## VWDE von Willebrand factor D and EGF domain-containing protein in Homo sapiens

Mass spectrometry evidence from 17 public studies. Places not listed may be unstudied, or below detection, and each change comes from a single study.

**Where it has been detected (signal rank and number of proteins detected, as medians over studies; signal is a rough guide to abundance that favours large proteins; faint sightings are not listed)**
- TT cells: rank 2500 of 8100 (1 study)
- astrocytes (Homo sapiens with Severe acute respiratory syndrome coronavirus 2): rank 2700 of 5600 (1 study)
- MEG-01 cells: rank 3600 of 7300 (2 studies, 3400 to 3900)
- Merkel cell carcinoma xenograft tumor (Homo sapiens with Mus musculus): rank 4500 of 11000 (1 study)
- iPSC-derived cardiomyocytes: rank 4100 of 8500 (2 studies, 2600 to 5600)
- K562 cells: rank 4000 of 7700 (4 studies, 3100 to 4700)
- astrocytes (Homo sapiens with Human immunodeficiency virus 1 with Severe acute respiratory syndrome coronavirus 2): rank 3400 of 5600 (1 study)
- induced pluripotent stem cells: rank 4800 of 8800 (2 studies, 3000 to 6600)
- astrocytes: rank 3900 of 5600 (1 study)
- trophectoderm-like cells: rank 4900 of 8600 (1 study)

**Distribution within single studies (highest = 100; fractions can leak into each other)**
- TT cells 100

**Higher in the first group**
- SARS-CoV-2 infection vs mock [primary human brain astrocytes cultured from healthy cortical tissue]: 2.8× (n=3)
- HIV-1 and SARS-CoV-2 co-infection vs mock [primary human brain astrocytes cultured from healthy cortical tissue]: 1.4× (n=3)
- auxin-induced UPF1 depletion (18 h) vs DMSO [human HCT116 cells with auxin-inducible degron-tagged UPF1]: 1.6× (n=5)
- auxin-induced UPF1 depletion (24 h) vs DMSO [human HCT116 cells with auxin-inducible degron-tagged UPF1]: 2.6× (n=4)
- LIN28A overexpression vs empty vector [human K562 cells stably transduced with a lentiviral vector]: 1.5× (n=3)
- long-term estrogen deprivation vs parental regular medium [human MCF7 breast cancer cells]: 7× (n=3)

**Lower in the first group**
- day 17 of differentiation vs day 0 [human induced pluripotent stem cells differentiated into keratinocytes in culture]: 4.7× (n=5)
- day 3 of neuronal differentiation vs undifferentiated iPSCs [human KOLF2.1J iPSCs differentiated into neurons in culture]: 1.6× (n=5)
- day 7 of neuronal differentiation vs undifferentiated iPSCs [human KOLF2.1J iPSCs differentiated into neurons in culture]: 1.8× (n=5)
- day 10 of neuronal differentiation vs undifferentiated iPSCs [human KOLF2.1J iPSCs differentiated into neurons in culture]: 2× (n=5)
- day 14 of neuronal differentiation vs undifferentiated iPSCs [human KOLF2.1J iPSCs differentiated into neurons in culture]: 3.7× (n=5); this study has 2 more such comparisons